Rattus norvegicus Sh2d4a (SH2 domain-containing protein 4A)

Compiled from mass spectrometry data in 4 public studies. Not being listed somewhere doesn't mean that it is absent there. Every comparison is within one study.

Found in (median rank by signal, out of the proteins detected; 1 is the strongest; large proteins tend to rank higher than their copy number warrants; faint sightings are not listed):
spermatids: #1500 of 4200 (1 study)
liver: #2200 of 4100 (3 studies, 800 to 2500)
Sertoli cells: #2500 of 4400 (1 study)